**2-dehydropantoate 2-reductase (panE) in Staphylococcus aureus**

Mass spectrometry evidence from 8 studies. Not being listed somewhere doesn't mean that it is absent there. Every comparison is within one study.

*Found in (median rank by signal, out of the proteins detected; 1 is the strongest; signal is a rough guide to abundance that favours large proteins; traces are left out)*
  cultured cells: no. 780 of 1400 (7 studies, 360 to 860)

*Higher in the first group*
  Staphylococcus aureus USA300 JE2 cultures in BHI broth; cefazolin (16 µg/mL) vs untreated: 1.6x (n=3)

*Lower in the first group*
  Staphylococcus aureus USA300 Lac (JE2) cells; 6 µM L15 (5 h) vs DMSO: 1.8x (n=4)
  cells of Staphylococcus aureus USA300 LAC grown in TSB; 16 h vs 3 h of growth: 1.7x (n=4)

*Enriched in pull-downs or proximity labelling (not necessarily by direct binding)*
  probe-labelled proteins enriched from live Staphylococcus aureus USA300 TnpdxS cells; PL10 probe enrichment vs DMSO: 2.8x (n=3)
  probe-labelled proteins enriched from live Staphylococcus aureus USA300 TnpdxS cells; PL11 probe enrichment vs DMSO: 8.5x (n=3)